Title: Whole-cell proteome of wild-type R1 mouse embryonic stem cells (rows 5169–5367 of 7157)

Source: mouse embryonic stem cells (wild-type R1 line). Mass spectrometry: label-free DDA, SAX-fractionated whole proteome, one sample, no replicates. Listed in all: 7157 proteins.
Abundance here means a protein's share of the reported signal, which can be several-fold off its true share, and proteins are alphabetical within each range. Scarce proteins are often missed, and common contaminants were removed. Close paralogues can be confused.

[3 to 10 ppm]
{"gene_name": "2410004B18Rik", "protein_id": "Q9CWU4", "protein_name": "UPF0690 protein C1orf52 homolog"}
{"gene_name": "Acacb", "protein_id": "E9Q4Z2", "protein_name": "Acetyl-CoA carboxylase 2"}
{"gene_name": "Acox1", "protein_id": "Q9R0H0", "protein_name": "Peroxisomal acyl-coenzyme A oxidase 1"}
{"gene_name": "Acsl5", "protein_id": "Q8JZR0", "protein_name": "Long-chain-fatty-acid--CoA ligase 5"}
{"gene_name": "Acy3", "protein_id": "Q91XE4", "protein_name": "N-acyl-aromatic-L-amino acid amidohydrolase (carboxylate-forming)"}
{"gene_name": "Agfg2", "protein_id": "Q80WC7", "protein_name": "Arf-GAP domain and FG repeat-containing protein 2"}
{"gene_name": "Agl", "protein_id": "F8VPN4", "protein_name": "Glycogen debranching enzyme"}
{"gene_name": "Ahi1", "protein_id": "Q8K3E5", "protein_name": "Jouberin"}
{"gene_name": "Ahnak2", "protein_id": "E9PYB0", "protein_name": ""}
{"gene_name": "Anapc16", "protein_id": "Q9CPV2", "protein_name": "Anaphase-promoting complex subunit 16"}
{"gene_name": "Ankrd10", "protein_id": "Q99LW0", "protein_name": "Ankyrin repeat domain-containing protein 10"}
{"gene_name": "Ankrd46", "protein_id": "Q8BTZ5", "protein_name": "Ankyrin repeat domain-containing protein 46"}
{"gene_name": "Ap4b1", "protein_id": "Q9WV76", "protein_name": "AP-4 complex subunit beta-1"}
{"gene_name": "Arfgap3", "protein_id": "Q9D8S3", "protein_name": "ADP-ribosylation factor GTPase-activating protein 3"}
{"gene_name": "Arfip2", "protein_id": "Q8K221", "protein_name": "Arfaptin-2"}
{"gene_name": "Arhgap8", "protein_id": "Q9CXP4", "protein_name": "Rho GTPase-activating protein 8"}
{"gene_name": "Arid1b", "protein_id": "E9Q4N7", "protein_name": "AT-rich interactive domain-containing protein 1B"}
{"gene_name": "Armc9", "protein_id": "Q9D2I5", "protein_name": "LisH domain-containing protein ARMC9"}
{"gene_name": "Asap1", "protein_id": "Q9QWY8", "protein_name": "Arf-GAP with SH3 domain, ANK repeat and PH domain-containing protein 1"}
{"gene_name": "Asap2", "protein_id": "Q7SIG6", "protein_name": "Arf-GAP with SH3 domain, ANK repeat and PH domain-containing protein 2"}
{"gene_name": "Atf2", "protein_id": "P16951", "protein_name": "Cyclic AMP-dependent transcription factor ATF-2"}
{"gene_name": "Atp5if1", "protein_id": "O35143", "protein_name": "ATPase inhibitor, mitochondrial"}
{"gene_name": "Atp6v0a2", "protein_id": "P15920", "protein_name": "V-type proton ATPase 116 kDa subunit a 2"}
{"gene_name": "Aup1", "protein_id": "P70295", "protein_name": "Lipid droplet-regulating VLDL assembly factor AUP1"}
{"gene_name": "Avl9", "protein_id": "Q80U56", "protein_name": "Late secretory pathway protein AVL9 homolog"}
{"gene_name": "Bcap29", "protein_id": "Q61334", "protein_name": "B-cell receptor-associated protein 29"}
{"gene_name": "Bet1", "protein_id": "O35623", "protein_name": "BET1 homolog"}
{"gene_name": "Brpf3", "protein_id": "B2KF05", "protein_name": "Bromodomain and PHD finger-containing protein 3"}
{"gene_name": "Brwd3", "protein_id": "A2AHJ4", "protein_name": "Bromodomain and WD repeat-containing protein 3"}
{"gene_name": "Cacul1", "protein_id": "Q8R0X2", "protein_name": "CDK2-associated and cullin domain-containing protein 1"}
{"gene_name": "Casp8ap2", "protein_id": "Q9WUF3", "protein_name": "CASP8-associated protein 2"}
{"gene_name": "Ccdc51", "protein_id": "Q3URS9", "protein_name": "Mitochondrial potassium channel"}
{"gene_name": "Ccne1", "protein_id": "Q61457", "protein_name": "G1/S-specific cyclin-E1"}
{"gene_name": "Cenpx", "protein_id": "Q8C4X1", "protein_name": "Centromere protein X"}
{"gene_name": "Cep250", "protein_id": "Q60952", "protein_name": "Centrosome-associated protein CEP250"}
{"gene_name": "Cep78", "protein_id": "Q6IRU7", "protein_name": "Centrosomal protein of 78 kDa"}
{"gene_name": "Chmp2b", "protein_id": "Q8BJF9", "protein_name": "Charged multivesicular body protein 2b"}
{"gene_name": "Cnnm4", "protein_id": "Q69ZF7", "protein_name": "Metal transporter CNNM4"}
{"gene_name": "Commd2", "protein_id": "Q8BXC6", "protein_name": "COMM domain-containing protein 2"}
{"gene_name": "Coq3", "protein_id": "Q8BMS4", "protein_name": "Ubiquinone biosynthesis O-methyltransferase, mitochondrial"}
{"gene_name": "Cox7c", "protein_id": "P17665", "protein_name": "Cytochrome c oxidase subunit 7C, mitochondrial"}
{"gene_name": "Derpc", "protein_id": "P0CG14", "protein_name": "Decreased expression in renal and prostate cancer protein"}
{"gene_name": "Desi2", "protein_id": "Q9D291", "protein_name": "Deubiquitinase DESI2"}
{"gene_name": "Dhx32", "protein_id": "Q8BZS9", "protein_name": "Putative pre-mRNA-splicing factor ATP-dependent RNA helicase DHX32"}
{"gene_name": "Dmac2", "protein_id": "Q9D7K5", "protein_name": "Distal membrane-arm assembly complex protein 2"}
{"gene_name": "Dse", "protein_id": "Q8BLI4", "protein_name": "Dermatan-sulfate epimerase"}
{"gene_name": "Dsn1", "protein_id": "Q9CYC5", "protein_name": "Kinetochore-associated protein DSN1 homolog"}
{"gene_name": "Dsp", "protein_id": "E9Q557", "protein_name": "Desmoplakin"}
{"gene_name": "Eaf1", "protein_id": "Q9D4C5", "protein_name": "ELL-associated factor 1"}
{"gene_name": "Eef1akmt2", "protein_id": "Q9D853", "protein_name": "EEF1A lysine methyltransferase 2"}
{"gene_name": "Ehbp1", "protein_id": "Q69ZW3", "protein_name": "EH domain-binding protein 1"}
{"gene_name": "Eno3", "protein_id": "P21550", "protein_name": "Beta-enolase"}
{"gene_name": "Epg5", "protein_id": "Q80TA9", "protein_name": "Ectopic P granules protein 5 homolog"}
{"gene_name": "Erich1", "protein_id": "Q3UGP3", "protein_name": "Glutamate-rich protein 1"}
{"gene_name": "Faah", "protein_id": "O08914", "protein_name": "Fatty-acid amide hydrolase 1"}
{"gene_name": "Fam25a", "protein_id": "Q8CF02", "protein_name": "Protein FAM25A"}
{"gene_name": "Fancg", "protein_id": "Q9EQR6", "protein_name": "Fanconi anemia group G protein homolog"}
{"gene_name": "Fbxo5", "protein_id": "Q7TSG3", "protein_name": "F-box only protein 5"}
{"gene_name": "Ferry3", "protein_id": "Q91YN0", "protein_name": "FERRY endosomal RAB5 effector complex subunit 3"}
{"gene_name": "Fgd5", "protein_id": "Q80UZ0", "protein_name": "FYVE, RhoGEF and PH domain-containing protein 5"}
{"gene_name": "Flcn", "protein_id": "Q8QZS3", "protein_name": "Folliculin"}
{"gene_name": "G2e3", "protein_id": "Q5RJY2", "protein_name": "G2/M phase-specific E3 ubiquitin-protein ligase"}
{"gene_name": "Galnt7", "protein_id": "Q80VA0", "protein_name": "N-acetylgalactosaminyltransferase 7"}
{"gene_name": "Gatb", "protein_id": "Q99JT1", "protein_name": "Glutamyl-tRNA(Gln) amidotransferase subunit B, mitochondrial"}
{"gene_name": "Gemin8", "protein_id": "Q8BHE1", "protein_name": "Gem-associated protein 8"}
{"gene_name": "Gid4", "protein_id": "Q9CPY6", "protein_name": "Glucose-induced degradation protein 4 homolog"}
{"gene_name": "Gkap1", "protein_id": "Q9JMB0", "protein_name": "G kinase-anchoring protein 1"}
{"gene_name": "Glmp", "protein_id": "Q9JHJ3", "protein_name": "Glycosylated lysosomal membrane protein"}
{"gene_name": "Gnb4", "protein_id": "P29387", "protein_name": "Guanine nucleotide-binding protein subunit beta-4"}
{"gene_name": "Golm2", "protein_id": "Q6P2L7", "protein_name": "Protein GOLM2"}
{"gene_name": "Gpam", "protein_id": "Q61586", "protein_name": "Glycerol-3-phosphate acyltransferase 1, mitochondrial"}
{"gene_name": "Hectd4", "protein_id": "E9Q2E4", "protein_name": "HECT domain E3 ubiquitin protein ligase 4"}
{"gene_name": "Hemk1", "protein_id": "Q921L7", "protein_name": "MTRF1L release factor glutamine methyltransferase"}
{"gene_name": "Hm13", "protein_id": "Q9D8V0", "protein_name": "Signal peptide peptidase"}
{"gene_name": "Hsf2bp", "protein_id": "Q9D4G2", "protein_name": "Heat shock factor 2-binding protein"}
{"gene_name": "Htatip2", "protein_id": "Q9Z2G9", "protein_name": "Protein HTATIP2"}
{"gene_name": "Hyal2", "protein_id": "O35632", "protein_name": "Hyaluronidase-2"}
{"gene_name": "Ift140", "protein_id": "E9PY46", "protein_name": "Intraflagellar transport protein 140 homolog"}
{"gene_name": "Ikbkb", "protein_id": "O88351", "protein_name": "Inhibitor of nuclear factor kappa-B kinase subunit beta"}
{"gene_name": "Iqcj-Schip1", "protein_id": "A0A088MLT8", "protein_name": "IQCJ-SCHIP1 readthrough transcript protein"}
{"gene_name": "Irf3", "protein_id": "P70671", "protein_name": "Interferon regulatory factor 3"}
{"gene_name": "Itfg1", "protein_id": "Q99KW9", "protein_name": "T-cell immunomodulatory protein"}
{"gene_name": "Ivd", "protein_id": "Q9JHI5", "protein_name": "Isovaleryl-CoA dehydrogenase, mitochondrial"}
{"gene_name": "Jak3", "protein_id": "Q62137", "protein_name": "Tyrosine-protein kinase JAK3"}
{"gene_name": "Kank3", "protein_id": "Q9Z1P7", "protein_name": "KN motif and ankyrin repeat domain-containing protein 3"}
{"gene_name": "Kansl2", "protein_id": "Q8BQR4", "protein_name": "KAT8 regulatory NSL complex subunit 2"}
{"gene_name": "Kansl3", "protein_id": "A2RSY1", "protein_name": "KAT8 regulatory NSL complex subunit 3"}
{"gene_name": "Kat14", "protein_id": "Q8CID0", "protein_name": "Cysteine-rich protein 2-binding protein"}
{"gene_name": "Knstrn", "protein_id": "Q9D9Z1", "protein_name": "Small kinetochore-associated protein"}
{"gene_name": "Kyat1", "protein_id": "Q8BTY1", "protein_name": "Kynurenine--oxoglutarate transaminase 1"}
{"gene_name": "Lactb", "protein_id": "Q9EP89", "protein_name": "Serine beta-lactamase-like protein LACTB, mitochondrial"}
{"gene_name": "Lipt1", "protein_id": "Q8VCM4", "protein_name": "Lipoyl amidotransferase LIPT1, mitochondrial"}
{"gene_name": "Lpin3", "protein_id": "Q99PI4", "protein_name": "Phosphatidate phosphatase LPIN3"}
{"gene_name": "Lrrc42", "protein_id": "Q8R2U7", "protein_name": "Leucine-rich repeat-containing protein 42"}
{"gene_name": "M1ap", "protein_id": "Q9Z0E1", "protein_name": "Meiosis 1 arrest protein"}
{"gene_name": "Macrod1", "protein_id": "Q922B1", "protein_name": "ADP-ribose glycohydrolase MACROD1"}
{"gene_name": "Maea", "protein_id": "Q4VC33", "protein_name": "E3 ubiquitin-protein transferase MAEA"}
{"gene_name": "Malt1", "protein_id": "Q2TBA3", "protein_name": "Mucosa-associated lymphoid tissue lymphoma translocation protein 1 homolog"}
{"gene_name": "Map3k7", "protein_id": "Q62073", "protein_name": "Mitogen-activated protein kinase kinase kinase 7"}
{"gene_name": "Map7d1", "protein_id": "A2AJI0", "protein_name": "MAP7 domain-containing protein 1"}
{"gene_name": "Mbd4", "protein_id": "Q9Z2D7", "protein_name": "Methyl-CpG-binding domain protein 4"}
{"gene_name": "Mcu", "protein_id": "Q3UMR5", "protein_name": "Calcium uniporter protein, mitochondrial"}
{"gene_name": "Mex3a", "protein_id": "G3UYU0", "protein_name": "Mex3 RNA binding family member A"}
{"gene_name": "Micos10", "protein_id": "Q7TNS2", "protein_name": "MICOS complex subunit Mic10"}
{"gene_name": "Mrpl18", "protein_id": "Q9CQL5", "protein_name": "Large ribosomal subunit protein uL18m"}
{"gene_name": "Mrps33", "protein_id": "Q9D2R8", "protein_name": "Small ribosomal subunit protein mS33"}
{"gene_name": "Mterf3", "protein_id": "Q8R3J4", "protein_name": "Transcription termination factor 3, mitochondrial"}
{"gene_name": "Mtfp1", "protein_id": "Q9CRB8", "protein_name": "Mitochondrial fission process protein 1"}
{"gene_name": "Mtg2", "protein_id": "A2AFK4", "protein_name": "Mitochondrial ribosome-associated GTPase 2"}
{"gene_name": "Mthfr", "protein_id": "Q9WU20", "protein_name": "Methylenetetrahydrofolate reductase (NADPH)"}
{"gene_name": "Mtmr10", "protein_id": "Q7TPM9", "protein_name": "Myotubularin-related protein 10"}
{"gene_name": "Mutyh", "protein_id": "Q99P21", "protein_name": "Adenine DNA glycosylase"}
{"gene_name": "Myl1/Myl3", "protein_id": "P05977", "protein_name": "Myosin light chain 1/3, skeletal muscle isoform"}
{"gene_name": "Ndufaf2", "protein_id": "Q3TLI6", "protein_name": "NADH dehydrogenase [ubiquinone] 1 alpha subcomplex assembly factor 2"}
{"gene_name": "Ndufaf3", "protein_id": "Q9JKL4", "protein_name": "NADH dehydrogenase [ubiquinone] 1 alpha subcomplex assembly factor 3"}
{"gene_name": "Ndufaf5", "protein_id": "A2APY7", "protein_name": "Arginine-hydroxylase NDUFAF5, mitochondrial"}
{"gene_name": "Ndufv3", "protein_id": "Q3U422", "protein_name": "NADH:ubiquinone oxidoreductase core subunit V3"}
{"gene_name": "Nfic", "protein_id": "P70255", "protein_name": "Nuclear factor 1 C-type"}
{"gene_name": "Nfxl1", "protein_id": "E9Q8I7", "protein_name": "Nuclear transcription factor, X-box binding-like 1"}
{"gene_name": "Nkap", "protein_id": "Q9D0F4", "protein_name": "NF-kappa-B-activating protein"}
{"gene_name": "Nsrp1", "protein_id": "Q5NCR9", "protein_name": "Nuclear speckle splicing regulatory protein 1"}
{"gene_name": "Nucb2", "protein_id": "P81117", "protein_name": "Nucleobindin-2"}
{"gene_name": "Ogg1", "protein_id": "O08760", "protein_name": "N-glycosylase/DNA lyase"}
{"gene_name": "Paip2", "protein_id": "Q9D6V8", "protein_name": "Polyadenylate-binding protein-interacting protein 2"}
{"gene_name": "Pdp2", "protein_id": "Q504M2", "protein_name": "[Pyruvate dehydrogenase [acetyl-transferring]]-phosphatase 2, mitochondrial"}
{"gene_name": "Pfkfb1", "protein_id": "P70266", "protein_name": "6-phosphofructo-2-kinase/fructose-2,6-bisphosphatase 1"}
{"gene_name": "Pgghg", "protein_id": "Q8BP56", "protein_name": "Protein-glucosylgalactosylhydroxylysine glucosidase"}
{"gene_name": "Phka2", "protein_id": "Q8BWJ3", "protein_name": "Phosphorylase b kinase regulatory subunit alpha, liver isoform"}
{"gene_name": "Pi4k2b", "protein_id": "Q8CBQ5", "protein_name": "Phosphatidylinositol 4-kinase type 2-beta"}
{"gene_name": "Pias1", "protein_id": "O88907", "protein_name": "E3 SUMO-protein ligase PIAS1"}
{"gene_name": "Polg", "protein_id": "P54099", "protein_name": "DNA polymerase subunit gamma-1"}
{"gene_name": "Polr3k", "protein_id": "Q9CQZ7", "protein_name": "DNA-directed RNA polymerase III subunit RPC10"}
{"gene_name": "Ppfibp2", "protein_id": "O35711", "protein_name": "Liprin-beta-2"}
{"gene_name": "Ppox", "protein_id": "P51175", "protein_name": "Protoporphyrinogen oxidase"}
{"gene_name": "Ppp3ca", "protein_id": "P63328", "protein_name": "Protein phosphatase 3 catalytic subunit alpha"}
{"gene_name": "Prdm2", "protein_id": "B9EKQ3", "protein_name": "PR domain zinc finger protein 2"}
{"gene_name": "Prkd3", "protein_id": "Q8K1Y2", "protein_name": "Serine/threonine-protein kinase D3"}
{"gene_name": "Ptpn3", "protein_id": "A2ALK8", "protein_name": "Tyrosine-protein phosphatase non-receptor type 3"}
{"gene_name": "Rab3a", "protein_id": "P63011", "protein_name": "Ras-related protein Rab-3A"}
{"gene_name": "Rad54b", "protein_id": "Q6PFE3", "protein_name": "DNA repair and recombination protein RAD54B"}
{"gene_name": "Rbfa", "protein_id": "Q6P3B9", "protein_name": "Putative ribosome-binding factor A, mitochondrial"}
{"gene_name": "Reep6", "protein_id": "Q9JM62", "protein_name": "Receptor expression-enhancing protein 6"}
{"gene_name": "Ric1", "protein_id": "Q69ZJ7", "protein_name": "Guanine nucleotide exchange factor subunit RIC1"}
{"gene_name": "Rmnd5b", "protein_id": "Q91YQ7", "protein_name": "E3 ubiquitin-protein transferase RMND5B"}
{"gene_name": "Rnaseh1", "protein_id": "O70338", "protein_name": "Ribonuclease H1"}
{"gene_name": "Rpusd4", "protein_id": "Q9CWX4", "protein_name": "Pseudouridylate synthase RPUSD4, mitochondrial"}
{"gene_name": "Rsbn1", "protein_id": "Q80T69", "protein_name": "Lysine-specific demethylase 9"}
{"gene_name": "S2bpcox16", "protein_id": "E9PVN6", "protein_name": "Cytochrome c oxidase assembly protein COX16 homolog, mitochondrial"}
{"gene_name": "Scamp2", "protein_id": "Q9ERN0", "protein_name": "Secretory carrier-associated membrane protein 2"}
{"gene_name": "Sco1", "protein_id": "Q5SUC9", "protein_name": "Protein SCO1 homolog, mitochondrial"}
{"gene_name": "Selenoi", "protein_id": "Q80TA1", "protein_name": "Ethanolaminephosphotransferase 1"}
{"gene_name": "Selenot", "protein_id": "P62342", "protein_name": "Thioredoxin reductase-like selenoprotein T"}
{"gene_name": "Sh3bgrl", "protein_id": "Q9JJU8", "protein_name": "Adapter Sh3bgrl"}
{"gene_name": "Shroom3", "protein_id": "Q9QXN0", "protein_name": "Protein Shroom3"}
{"gene_name": "Sipa1l1", "protein_id": "Q8C0T5", "protein_name": "Signal-induced proliferation-associated 1-like protein 1"}
{"gene_name": "Slc23a2", "protein_id": "Q9EPR4", "protein_name": "Solute carrier family 23 member 2"}
{"gene_name": "Slc25a17", "protein_id": "O70579", "protein_name": "Peroxisomal membrane protein PMP34"}
{"gene_name": "Slc35f6", "protein_id": "Q8VE96", "protein_name": "Solute carrier family 35 member F6"}
{"gene_name": "Slc44a2", "protein_id": "Q8BY89", "protein_name": "Choline transporter-like protein 2"}
{"gene_name": "Ssbp3", "protein_id": "Q9D032", "protein_name": "Single-stranded DNA-binding protein 3"}
{"gene_name": "Stard4", "protein_id": "Q99JV5", "protein_name": "StAR-related lipid transfer protein 4"}
{"gene_name": "Stim1", "protein_id": "A0A1B0GRA5", "protein_name": "Stromal interaction molecule 1"}
{"gene_name": "Stx4", "protein_id": "P70452", "protein_name": "Syntaxin-4"}
{"gene_name": "Tbc1d23", "protein_id": "Q8K0F1", "protein_name": "TBC1 domain family member 23"}
{"gene_name": "Tbx3", "protein_id": "P70324", "protein_name": "T-box transcription factor TBX3"}
{"gene_name": "Ten1", "protein_id": "Q9D7K2", "protein_name": "CST complex subunit TEN1"}
{"gene_name": "Tex9", "protein_id": "Q9D845", "protein_name": "Testis-expressed protein 9"}
{"gene_name": "Tgif1", "protein_id": "P70284", "protein_name": "Homeobox protein TGIF1"}
{"gene_name": "Tgm2", "protein_id": "P21981", "protein_name": "Protein-glutamine gamma-glutamyltransferase 2"}
{"gene_name": "Them6", "protein_id": "Q80ZW2", "protein_name": "Protein THEM6"}
{"gene_name": "Tlk1", "protein_id": "Q8C0V0", "protein_name": "Serine/threonine-protein kinase tousled-like 1"}
{"gene_name": "Tm9sf1", "protein_id": "Q9DBU0", "protein_name": "Transmembrane 9 superfamily member 1"}
{"gene_name": "Tmed1", "protein_id": "Q3V009", "protein_name": "Transmembrane emp24 domain-containing protein 1"}
{"gene_name": "Tmem126a", "protein_id": "Q9D8Y1", "protein_name": "Transmembrane protein 126A"}
{"gene_name": "Tmem201", "protein_id": "A2A8U2", "protein_name": "Transmembrane protein 201"}
{"gene_name": "Tmem263", "protein_id": "Q9DAM7", "protein_name": "Transmembrane protein 263"}
{"gene_name": "Tp53bp2", "protein_id": "Q8CG79", "protein_name": "Apoptosis-stimulating of p53 protein 2"}
{"gene_name": "Tpm2", "protein_id": "Q6PJ18", "protein_name": "Tpm2 protein"}
{"gene_name": "Traf3ip1", "protein_id": "Q149C2", "protein_name": "TRAF3-interacting protein 1"}
{"gene_name": "Trappc5", "protein_id": "Q9CQA1", "protein_name": "Trafficking protein particle complex subunit 5"}
{"gene_name": "Tro", "protein_id": "Q6DIC6", "protein_name": "Melanoma-associated antigen D1"}
{"gene_name": "Trub1", "protein_id": "Q8C0D0", "protein_name": "Pseudouridylate synthase TRUB1"}
{"gene_name": "Ttc13", "protein_id": "A0A1L1SSC7", "protein_name": "Tetratricopeptide repeat domain 13"}
{"gene_name": "Ube3b", "protein_id": "Q9ES34", "protein_name": "Ubiquitin-protein ligase E3B"}
{"gene_name": "Ubn2", "protein_id": "Q80WC1", "protein_name": "Ubinuclein-2"}
{"gene_name": "Ubox5", "protein_id": "Q925F4", "protein_name": "RING finger protein 37"}
{"gene_name": "Uckl1", "protein_id": "Q91YL3", "protein_name": "Uridine-cytidine kinase-like 1"}
{"gene_name": "Usb1", "protein_id": "Q91W78", "protein_name": "U6 snRNA phosphodiesterase 1"}
{"gene_name": "V9GZG5", "protein_id": "V9GZG5", "protein_name": "Glutamine synthetase"}
{"gene_name": "Vps54", "protein_id": "Q5SPW0", "protein_name": "Vacuolar protein sorting-associated protein 54"}
{"gene_name": "Wasf3", "protein_id": "Q8VHI6", "protein_name": "Actin-binding protein WASF3"}
{"gene_name": "Wdfy3", "protein_id": "Q6VNB8", "protein_name": "WD repeat and FYVE domain-containing protein 3"}
{"gene_name": "Wdr53", "protein_id": "Q9DB94", "protein_name": "WD repeat-containing protein 53"}
{"gene_name": "Wdsub1", "protein_id": "Q9D0I6", "protein_name": "WD repeat, SAM and U-box domain-containing protein 1"}
{"gene_name": "Zbtb14", "protein_id": "Q08376", "protein_name": "Zinc finger and BTB domain-containing protein 14"}
{"gene_name": "Zdhhc6", "protein_id": "Q9CPV7", "protein_name": "Palmitoyltransferase ZDHHC6"}
{"gene_name": "Zgpat", "protein_id": "Q8VDM1", "protein_name": "Zinc finger CCCH-type with G patch domain-containing protein"}
{"gene_name": "Znf277", "protein_id": "E9Q6D6", "protein_name": "Zinc finger protein 277"}
{"gene_name": "Znf706", "protein_id": "Q9D115", "protein_name": "Zinc finger protein 706"}